== 9-HOTrE ==

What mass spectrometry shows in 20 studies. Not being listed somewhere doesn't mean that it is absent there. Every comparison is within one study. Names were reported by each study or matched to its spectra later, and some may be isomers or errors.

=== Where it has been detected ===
blood plasma (Homo sapiens): 8 studies
blood serum (Mus musculus): 3 studies
corpus luteum (Bos taurus): 1 study
umbilical cord blood plasma (Homo sapiens): 1 study
liver (Homo sapiens): 1 study
blood serum (Homo sapiens): 1 study
bronchoalveolar lavage fluid (Macaca mulatta): 1 study
left lung (Macaca mulatta): 1 study
right lung (Macaca mulatta): 1 study
trachea (Macaca mulatta): 1 study
heart (Mus musculus): 1 study
adipose tissue (Mus musculus): 1 study
blood plasma (Mus musculus): 1 study
liver (Mus musculus): 1 study
blood plasma (Ovis aries): 1 study
adipose tissue (Ovis aries): 1 study
colon (Rattus norvegicus): 1 study
blood plasma (Rattus norvegicus): 1 study
heart (Rattus norvegicus): 1 study
kidney (Rattus norvegicus): 1 study
white adipose tissue (Rattus norvegicus): 1 study

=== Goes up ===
NAFLD vs healthy control, in blood plasma of adult humans: 1.7x (n=18)
low-dose TP-252 vs control diet, in blood plasma of male F344 Pirc rats: 2.1x (n=7)